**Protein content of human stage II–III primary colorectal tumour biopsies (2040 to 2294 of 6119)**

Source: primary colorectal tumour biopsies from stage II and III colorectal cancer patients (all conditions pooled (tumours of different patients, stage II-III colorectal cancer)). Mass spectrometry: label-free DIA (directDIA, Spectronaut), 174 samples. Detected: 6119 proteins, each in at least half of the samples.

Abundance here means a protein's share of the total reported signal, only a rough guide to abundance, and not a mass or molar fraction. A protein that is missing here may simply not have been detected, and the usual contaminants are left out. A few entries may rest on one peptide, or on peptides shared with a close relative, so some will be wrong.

| Rank | Gene name | Protein | Amount (ppm) | Seen in |
| --- | --- | --- | --- | --- |
| 2040 | EPHB3 | Ephrin type-B receptor 3 | 110 | 172/174 |
| 2041 | NDUFB10 | NADH dehydrogenase [ubiquinone] 1 beta subcomplex subunit 10 | 110 | 162/174 |
| 2042 | SNRPD1 | Small nuclear ribonucleoprotein Sm D1 | 110 | 174/174 |
| 2043 | PFDN1 | Prefoldin subunit 1 | 110 | 170/174 |
| 2044 | PPP2R2A | Serine/threonine-protein phosphatase 2A 55 kDa regulatory subunit B alpha isoform | 110 | 174/174 |
| 2045 | PADI2 | Protein-arginine deiminase type-2 | 110 | 166/174 |
| 2046 | GTF2F2 | General transcription factor IIF subunit 2 | 110 | 167/174 |
| 2047 | EDF1 | Endothelial differentiation-related factor 1 | 110 | 148/174 |
| 2048 | UBA7 | Ubiquitin-like modifier-activating enzyme 7 | 110 | 170/174 |
| 2049 | ELOB | Elongin-B | 110 | 173/174 |
| 2050 | CYBA | Cytochrome b-245 light chain | 110 | 136/174 |
| 2051 | XPOT | Exportin-T | 110 | 169/174 |
| 2052 | SCAMP2 | Secretory carrier-associated membrane protein 2 | 110 | 156/174 |
| 2053 | ACOT1 | Acyl-coenzyme A thioesterase 1 | 110 | 173/174 |
| 2054 | M6PR | Cation-dependent mannose-6-phosphate receptor | 110 | 163/174 |
| 2055 | ITGA3 | Integrin alpha-3 | 110 | 171/174 |
| 2056 | EIF3J | Eukaryotic translation initiation factor 3 subunit J | 110 | 174/174 |
| 2057 | ESRRB | Steroid hormone receptor ERR2 | 110 | 164/174 |
| 2058 | GALK1 | Galactokinase | 110 | 164/174 |
| 2059 | KIAA1217 | Sickle tail protein homolog | 110 | 172/174 |
| 2060 | SUMF2 | Inactive C-alpha-formylglycine-generating enzyme 2 | 110 | 173/174 |
| 2061 | CAVIN2 | Caveolae-associated protein 2 | 110 | 170/174 |
| 2062 | NHERF2 | Na(+)/H(+) exchange regulatory cofactor NHE-RF2 | 110 | 160/174 |
| 2063 | ABCB8 | Mitochondrial potassium channel ATP-binding subunit | 110 | 148/174 |
| 2064 | EPS8L3 | Epidermal growth factor receptor kinase substrate 8-like protein 3 | 110 | 172/174 |
| 2065 | GPALPP1 | GPALPP motifs-containing protein 1 | 110 | 160/174 |
| 2066 | F2 | Prothrombin | 110 | 172/174 |
| 2067 | MAOB | Amine oxidase [flavin-containing] B | 110 | 162/174 |
| 2068 | NDUFB5 | NADH dehydrogenase [ubiquinone] 1 beta subcomplex subunit 5, mitochondrial | 110 | 167/174 |
| 2069 | AP1M2 | AP-1 complex subunit mu-2 | 110 | 173/174 |
| 2070 | RSU1 | Ras suppressor protein 1 | 110 | 174/174 |
| 2071 | RRP1 | Ribosomal RNA processing protein 1 homolog A | 110 | 173/174 |
| 2072 | ELMO1 | Engulfment and cell motility protein 1 | 110 | 157/174 |
| 2073 | POTEF | POTE ankyrin domain family member F | 110 | 168/174 |
| 2074 | PRKAR2A | cAMP-dependent protein kinase type II-alpha regulatory subunit | 110 | 174/174 |
| 2075 | LPP | Lipoma-preferred partner | 110 | 174/174 |
| 2076 | GALNT2 | Polypeptide N-acetylgalactosaminyltransferase 2 | 110 | 174/174 |
| 2077 | CMAS | N-acylneuraminate cytidylyltransferase | 110 | 174/174 |
| 2078 | PPIH | Peptidyl-prolyl cis-trans isomerase H | 110 | 174/174 |
| 2079 | RAB22A | Ras-related protein Rab-22A | 110 | 169/174 |
| 2080 | TMEM33 | Transmembrane protein 33 | 110 | 127/174 |
| 2081 | CLDN3 | Claudin-3 | 110 | 150/174 |
| 2082 | SP100 | Nuclear autoantigen Sp-100 | 110 | 163/174 |
| 2083 | RIOX1 | Ribosomal oxygenase 1 | 110 | 137/174 |
| 2084 | NECAP2 | Adaptin ear-binding coat-associated protein 2 | 110 | 165/174 |
| 2085 | TBCB | Tubulin-folding cofactor B | 110 | 172/174 |
| 2086 | SERPIND1 | Heparin cofactor 2 | 110 | 173/174 |
| 2087 | RPL36 | Large ribosomal subunit protein eL36 | 110 | 173/174 |
| 2088 | SH3KBP1 | SH3 domain-containing kinase-binding protein 1 | 110 | 173/174 |
| 2089 | PDXDC1 | Pyridoxal-dependent decarboxylase domain-containing protein 1 | 110 | 174/174 |
| 2090 | SNRPA | U1 small nuclear ribonucleoprotein A | 110 | 173/174 |
| 2091 | THUMPD1 | THUMP domain-containing protein 1 | 110 | 173/174 |
| 2092 | PPP3CA | Protein phosphatase 3 catalytic subunit alpha | 110 | 173/174 |
| 2093 | PKP4 | Plakophilin-4 | 110 | 156/174 |
| 2094 | PPT1 | Palmitoyl-protein thioesterase 1 | 110 | 174/174 |
| 2095 | PRPF38B | Pre-mRNA-splicing factor 38B | 110 | 173/174 |
| 2096 | SNX2 | Sorting nexin-2 | 110 | 174/174 |
| 2097 | C1R | Complement C1r subcomponent | 110 | 168/174 |
| 2098 | H1-10 | Histone H1.10 | 110 | 173/174 |
| 2099 | RP2 | Protein XRP2 | 110 | 167/174 |
| 2100 | TFAM | Transcription factor A, mitochondrial | 110 | 172/174 |
| 2101 | PLGRKT | Plasminogen receptor (KT) | 110 | 156/174 |
| 2102 | HKDC1 | Hexokinase HKDC1 | 110 | 171/174 |
| 2103 | LZIC | Protein LZIC | 110 | 164/174 |
| 2104 | SRPK1 | SRSF protein kinase 1 | 110 | 174/174 |
| 2105 | DCAF1 | DDB1- and CUL4-associated factor 1 | 110 | 172/174 |
| 2106 | PBRM1 | Protein polybromo-1 | 110 | 152/174 |
| 2107 | TWNK | Twinkle mtDNA helicase | 110 | 166/174 |
| 2108 | MAN2A1 | Alpha-mannosidase 2 | 110 | 174/174 |
| 2109 | CELF2 | CUGBP Elav-like family member 2 | 110 | 172/174 |
| 2110 | SNF8 | Vacuolar-sorting protein SNF8 | 100 | 157/174 |
| 2111 | ASL | Argininosuccinate lyase | 100 | 174/174 |
| 2112 | CRYL1 | Lambda-crystallin homolog | 100 | 172/174 |
| 2113 | NRDC | Nardilysin | 100 | 171/174 |
| 2114 | CAMP | Cathelicidin antimicrobial peptide | 100 | 174/174 |
| 2115 | COA3 | Cytochrome c oxidase assembly factor 3 homolog, mitochondrial | 100 | 155/174 |
| 2116 | PTPN6 | Tyrosine-protein phosphatase non-receptor type 6 | 100 | 174/174 |
| 2117 | ZNF207 | BUB3-interacting and GLEBS motif-containing protein ZNF207 | 100 | 169/174 |
| 2118 | VPS13C | Intermembrane lipid transfer protein VPS13C | 100 | 174/174 |
| 2119 | PPP2R5A | Serine/threonine-protein phosphatase 2A 56 kDa regulatory subunit alpha isoform | 100 | 164/174 |
| 2120 | SCAF4 | SR-related and CTD-associated factor 4 | 100 | 174/174 |
| 2121 | CSTF2 | Cleavage stimulation factor subunit 2 | 100 | 172/174 |
| 2122 | A1BG | Alpha-1B-glycoprotein | 100 | 173/174 |
| 2123 | VASP | Vasodilator-stimulated phosphoprotein | 100 | 174/174 |
| 2124 | TRAPPC3 | Trafficking protein particle complex subunit 3 | 100 | 160/174 |
| 2125 | WDR77 | Methylosome protein WDR77 | 100 | 171/174 |
| 2126 | RNMT | mRNA cap guanine-N(7) methyltransferase | 100 | 172/174 |
| 2127 | SPTBN2 | Spectrin beta chain, non-erythrocytic 2 | 100 | 174/174 |
| 2128 | ARRB1 | Beta-arrestin-1 | 100 | 173/174 |
| 2129 | DDRGK1 | DDRGK domain-containing protein 1 | 100 | 166/174 |
| 2130 | KIF2A | Kinesin-like protein KIF2A | 100 | 171/174 |
| 2131 | CGN | Cingulin | 100 | 172/174 |
| 2132 | RDH13 | Retinol dehydrogenase 13 | 100 | 170/174 |
| 2133 | ZC3HAV1 | Zinc finger CCCH-type antiviral protein 1 | 100 | 174/174 |
| 2134 | HNRNPH2 | Heterogeneous nuclear ribonucleoprotein H2 | 100 | 171/174 |
| 2135 | CSNK2B | Casein kinase II subunit beta | 100 | 165/174 |
| 2136 | CPA3 | Mast cell carboxypeptidase A | 100 | 148/174 |
| 2137 | SEC16A | Protein transport protein Sec16A | 100 | 171/174 |
| 2138 | DNAJC8 | DnaJ homolog subfamily C member 8 | 100 | 172/174 |
| 2139 | NDUFV1 | NADH dehydrogenase [ubiquinone] flavoprotein 1, mitochondrial | 100 | 174/174 |
| 2140 | UQCRQ | Cytochrome b-c1 complex subunit 8 | 100 | 161/174 |
| 2141 | MRC2 | C-type mannose receptor 2 | 100 | 166/174 |
| 2142 | AGMAT | Guanidino acid hydrolase, mitochondrial | 100 | 170/174 |
| 2143 | RAD21 | Double-strand-break repair protein rad21 homolog | 100 | 173/174 |
| 2144 | APIP | Methylthioribulose-1-phosphate dehydratase | 100 | 171/174 |
| 2145 | ATP5MJ | ATP synthase F(0) complex subunit j, mitochondrial | 100 | 160/174 |
| 2146 | TMEM63A | Mechanosensitive cation channel TMEM63A | 100 | 164/174 |
| 2147 | DHX30 | ATP-dependent RNA helicase DHX30 | 100 | 172/174 |
| 2148 | RTCA | RNA 3'-terminal phosphate cyclase | 100 | 173/174 |
| 2149 | BACC1 | BPTF-associated chromatin complex component 1 | 100 | 172/174 |
| 2150 | CLYBL | Citramalyl-CoA lyase, mitochondrial | 100 | 165/174 |
| 2151 | STX18 | Syntaxin-18 | 100 | 164/174 |
| 2152 | GNPNAT1 | Glucosamine 6-phosphate N-acetyltransferase | 100 | 174/174 |
| 2153 | SPCS2 | Signal peptidase complex subunit 2 | 100 | 169/174 |
| 2154 | S100A12 | Protein S100-A12 | 100 | 174/174 |
| 2155 | BANF1 | Barrier-to-autointegration factor | 100 | 174/174 |
| 2156 | CC2D1A | Coiled-coil and C2 domain-containing protein 1A | 100 | 165/174 |
| 2157 | PDCD5 | Programmed cell death protein 5 | 100 | 173/174 |
| 2158 | S100A14 | Protein S100-A14 | 100 | 169/174 |
| 2159 | CUL1 | Cullin-1 | 100 | 174/174 |
| 2160 | YME1L1 | ATP-dependent zinc metalloprotease YME1L1 | 100 | 173/174 |
| 2161 | XPO5 | Exportin-5 | 100 | 172/174 |
| 2162 | ABCB7 | Iron-sulfur clusters transporter ABCB7, mitochondrial | 100 | 173/174 |
| 2163 | EHD1 | EH domain-containing protein 1 | 100 | 174/174 |
| 2164 | SORT1 | Sortilin | 100 | 161/174 |
| 2165 | PCF11 | Pre-mRNA cleavage complex 2 protein Pcf11 | 100 | 160/174 |
| 2166 | RBM8A | RNA-binding protein 8A | 100 | 172/174 |
| 2167 | BCLAF1 | Bcl-2-associated transcription factor 1 | 100 | 173/174 |
| 2168 | SLC30A9 | Proton-coupled zinc antiporter SLC30A9, mitochondrial | 100 | 168/174 |
| 2169 | MED12 | Mediator of RNA polymerase II transcription subunit 12 | 100 | 162/174 |
| 2170 | TMEM263 | Transmembrane protein 263 | 100 | 170/174 |
| 2171 | CHAMP1 | Chromosome alignment-maintaining phosphoprotein 1 | 100 | 173/174 |
| 2172 | VPS26A | Vacuolar protein sorting-associated protein 26A | 100 | 174/174 |
| 2173 | ERH | Enhancer of rudimentary homolog | 100 | 174/174 |
| 2174 | ARAP1 | Arf-GAP with Rho-GAP domain, ANK repeat and PH domain-containing protein 1 | 100 | 165/174 |
| 2175 | STAU1 | Double-stranded RNA-binding protein Staufen homolog 1 | 100 | 174/174 |
| 2176 | AQR | RNA helicase aquarius | 100 | 169/174 |
| 2177 | CYTH3/CYTH1/CYTH2 | Cytohesin-3 | 100 | 154/174 |
| 2178 | UQCC2 | Ubiquinol-cytochrome c reductase complex assembly factor 2 | 100 | 149/174 |
| 2179 | INTS1 | Integrator complex subunit 1 | 100 | 171/174 |
| 2180 | TUBB6 | Tubulin beta-6 chain | 100 | 174/174 |
| 2181 | SNX4 | Sorting nexin-4 | 100 | 173/174 |
| 2182 | RUFY1 | RUN and FYVE domain-containing protein 1 | 100 | 173/174 |
| 2183 | NXF1 | Nuclear RNA export factor 1 | 100 | 174/174 |
| 2184 | MFN1 | Mitofusin-1 | 100 | 166/174 |
| 2185 | SAFB2 | Scaffold attachment factor B2 | 100 | 165/174 |
| 2186 | POLR1D | DNA-directed RNA polymerases I and III subunit RPAC2 | 100 | 164/174 |
| 2187 | AKR7A3 | Aldo-keto reductase family 7 member A3 | 100 | 165/174 |
| 2188 | GAK | Cyclin-G-associated kinase | 100 | 172/174 |
| 2189 | FAP | Prolyl endopeptidase FAP | 100 | 162/174 |
| 2190 | MRPL16 | Large ribosomal subunit protein uL16m | 100 | 149/174 |
| 2191 | SPTB | Spectrin beta chain, erythrocytic | 100 | 174/174 |
| 2192 | NPLOC4 | Nuclear protein localization protein 4 homolog | 100 | 173/174 |
| 2193 | POLDIP3 | Polymerase delta-interacting protein 3 | 100 | 173/174 |
| 2194 | RANBP1 | Ran-specific GTPase-activating protein | 100 | 167/174 |
| 2195 | P3H1 | Prolyl 3-hydroxylase 1 | 100 | 172/174 |
| 2196 | PTMA | Prothymosin alpha | 100 | 170/174 |
| 2197 | BLMH | Bleomycin hydrolase | 100 | 174/174 |
| 2198 | UBQLN4 | Ubiquilin-4 | 100 | 174/174 |
| 2199 | COPS5 | COP9 signalosome complex subunit 5 | 100 | 174/174 |
| 2200 | PSMB10 | Proteasome subunit beta type-10 | 100 | 174/174 |
| 2201 | SRSF12 | Serine/arginine-rich splicing factor 12 | 100 | 139/174 |
| 2202 | GMFB | Glia maturation factor beta | 100 | 167/174 |
| 2203 | PKN2 | Serine/threonine-protein kinase N2 | 100 | 173/174 |
| 2204 | ANXA8/ANXA8L1 | Annexin A8 | 100 | 152/174 |
| 2205 | CLCA1 | Calcium-activated chloride channel regulator 1 | 100 | 163/174 |
| 2206 | LSS | Lanosterol synthase | 100 | 173/174 |
| 2207 | ADK | Adenosine kinase | 100 | 174/174 |
| 2208 | TIMM8A | Mitochondrial import inner membrane translocase subunit Tim8 A | 100 | 165/174 |
| 2209 | ZNF148 | Zinc finger protein 148 | 100 | 121/174 |
| 2210 | TXNRD1 | Thioredoxin reductase 1, cytoplasmic | 100 | 174/174 |
| 2211 | REPS1 | RalBP1-associated Eps domain-containing protein 1 | 100 | 165/174 |
| 2212 | LAMB2 | Laminin subunit beta-2 | 100 | 167/174 |
| 2213 | ALDH6A1 | Methylmalonate-semialdehyde/malonate-semialdehyde dehydrogenase [acylating], mitochondrial | 100 | 174/174 |
| 2214 | FUBP1 | Far upstream element-binding protein 1 | 100 | 174/174 |
| 2215 | FHL2 | Four and a half LIM domains protein 2 | 100 | 168/174 |
| 2216 | STK26 | Serine/threonine-protein kinase 26 | 100 | 172/174 |
| 2217 | OCIAD1 | OCIA domain-containing protein 1 | 100 | 174/174 |
| 2218 | DRG1 | Developmentally-regulated GTP-binding protein 1 | 100 | 174/174 |
| 2219 | SYTL2 | Synaptotagmin-like protein 2 | 100 | 139/174 |
| 2220 | PRG3 | Proteoglycan 3 | 100 | 163/174 |
| 2221 | TWF2 | Twinfilin-2 | 100 | 174/174 |
| 2222 | CLASP1 | CLIP-associating protein 1 | 100 | 173/174 |
| 2223 | DHCR24 | Delta(24)-sterol reductase | 100 | 168/174 |
| 2224 | OAS3 | 2'-5'-oligoadenylate synthase 3 | 100 | 169/174 |
| 2225 | IFI35 | Interferon-induced 35 kDa protein | 100 | 173/174 |
| 2226 | XPNPEP1 | Xaa-Pro aminopeptidase 1 | 100 | 174/174 |
| 2227 | TTC19 | Tetratricopeptide repeat protein 19, mitochondrial | 100 | 164/174 |
| 2228 | ENPP2 | Autotaxin | 100 | 141/174 |
| 2229 | CDC5L | Cell division cycle 5-like protein | 100 | 174/174 |
| 2230 | RAB13 | Ras-related protein Rab-13 | 100 | 172/174 |
| 2231 | TMEM256 | Transmembrane protein 256 | 100 | 170/174 |
| 2232 | TIMM13 | Mitochondrial import inner membrane translocase subunit Tim13 | 100 | 170/174 |
| 2233 | ATL2 | Atlastin-2 | 100 | 172/174 |
| 2234 | NDUFB1 | NADH dehydrogenase [ubiquinone] 1 beta subcomplex subunit 1 | 100 | 161/174 |
| 2235 | VBP1 | Prefoldin subunit 3 | 100 | 170/174 |
| 2236 | PPIC | Peptidyl-prolyl cis-trans isomerase C | 100 | 157/174 |
| 2237 | GIGYF2 | GRB10-interacting GYF protein 2 | 100 | 163/174 |
| 2238 | NCLN | BOS complex subunit NCLN | 100 | 172/174 |
| 2239 | CYBB | NADPH oxidase 2 | 100 | 171/174 |
| 2240 | IQSEC2 | IQ motif and SEC7 domain-containing protein 2 | 99 | 130/174 |
| 2241 | DNAJC3 | DnaJ homolog subfamily C member 3 | 99 | 171/174 |
| 2242 | IGF2BP1 | Insulin-like growth factor 2 mRNA-binding protein 1 | 99 | 161/174 |
| 2243 | BCKDHB | 2-oxoisovalerate dehydrogenase subunit beta, mitochondrial | 99 | 171/174 |
| 2244 | MPST | 3-mercaptopyruvate sulfurtransferase | 99 | 172/174 |
| 2245 | ARHGEF7 | Rho guanine nucleotide exchange factor 7 | 99 | 174/174 |
| 2246 | NCKIPSD | NCK-interacting protein with SH3 domain | 99 | 153/174 |
| 2247 | SF1 | Splicing factor 1 | 99 | 174/174 |
| 2248 | CANT1 | Soluble calcium-activated nucleotidase 1 | 99 | 171/174 |
| 2249 | P3H4 | Endoplasmic reticulum protein SC65 | 99 | 142/174 |
| 2250 | MYO7B | Unconventional myosin-VIIb | 99 | 168/174 |
| 2251 | POLG2 | DNA polymerase subunit gamma-2 | 99 | 154/174 |
| 2252 | AGK | Acylglycerol kinase, mitochondrial | 99 | 174/174 |
| 2253 | TAOK3 | Serine/threonine-protein kinase TAO3 | 99 | 167/174 |
| 2254 | SYNE2 | Nesprin-2 | 99 | 173/174 |
| 2255 | RAB1A | Ras-related protein Rab-1A | 99 | 174/174 |
| 2256 | CIAO2A | Cytosolic iron-sulfur assembly component 2A | 99 | 158/174 |
| 2257 | ATP2A3 | Sarcoplasmic/endoplasmic reticulum calcium ATPase 3 | 99 | 171/174 |
| 2258 | EIF1B | Eukaryotic translation initiation factor 1b | 98 | 173/174 |
| 2259 | AGPS | Alkyldihydroxyacetonephosphate synthase, peroxisomal | 98 | 173/174 |
| 2260 | UBXN7 | UBX domain-containing protein 7 | 98 | 170/174 |
| 2261 | PUS1 | Pseudouridylate synthase 1 homolog | 98 | 173/174 |
| 2262 | CPSF4 | Cleavage and polyadenylation specificity factor subunit 4 | 98 | 149/174 |
| 2263 | ESYT1 | Extended synaptotagmin-1 | 98 | 174/174 |
| 2264 | IAH1 | Isoamyl acetate-hydrolyzing esterase 1 homolog | 98 | 173/174 |
| 2265 | PARN | Poly(A)-specific ribonuclease PARN | 98 | 168/174 |
| 2266 | CTSB | Cathepsin B | 98 | 174/174 |
| 2267 | PSMB6 | Proteasome subunit beta type-6 | 98 | 167/174 |
| 2268 | SPTLC1 | Serine palmitoyltransferase 1 | 98 | 173/174 |
| 2269 | CTSC | Dipeptidyl peptidase 1 | 98 | 173/174 |
| 2270 | LARP1 | La-related protein 1 | 98 | 174/174 |
| 2271 | AOC1 | Diamine oxidase [copper-containing] | 98 | 171/174 |
| 2272 | INF2 | Inverted formin-2 | 98 | 173/174 |
| 2273 | SORBS1 | Sorbin and SH3 domain-containing protein 1 | 98 | 168/174 |
| 2274 | H2AC18 | Histone H2A type 2-A | 98 | 156/174 |
| 2275 | ACTL6A | Actin-like protein 6A | 98 | 173/174 |
| 2276 | CHMP7 | Charged multivesicular body protein 7 | 98 | 160/174 |
| 2277 | CARMIL1 | F-actin-uncapping protein LRRC16A | 98 | 174/174 |
| 2278 | RBM17 | Splicing factor 45 | 98 | 173/174 |
| 2279 | ARL6IP5 | PRA1 family protein 3 | 98 | 139/174 |
| 2280 | LAMTOR3 | Ragulator complex protein LAMTOR3 | 98 | 172/174 |
| 2281 | SEPTIN8 | Septin-8 | 98 | 174/174 |
| 2282 | PYGL | Glycogen phosphorylase, liver form | 98 | 173/174 |
| 2283 | ECHDC1 | Ethylmalonyl-CoA decarboxylase | 98 | 170/174 |
| 2284 | SGPL1 | Sphingosine-1-phosphate lyase 1 | 98 | 174/174 |
| 2285 | UTP4 | U3 small nucleolar RNA-associated protein 4 homolog | 98 | 172/174 |
| 2286 | RIC8A | Chaperone Ric-8A | 98 | 165/174 |
| 2287 | ST14 | Suppressor of tumorigenicity 14 protein | 98 | 173/174 |
| 2288 | SF3B6 | Splicing factor 3B subunit 6 | 98 | 174/174 |
| 2289 | PCMT1 | Protein-L-isoaspartate(D-aspartate) O-methyltransferase | 98 | 174/174 |
| 2290 | MARK2 | Serine/threonine-protein kinase MARK2 | 98 | 172/174 |
| 2291 | COG6 | Conserved oligomeric Golgi complex subunit 6 | 98 | 172/174 |
| 2292 | C1QC | Complement C1q subcomponent subunit C | 98 | 160/174 |
| 2293 | GHDC | GH3 domain-containing protein | 98 | 163/174 |
| 2294 | SIL1 | Nucleotide exchange factor SIL1 | 97 | 169/174 |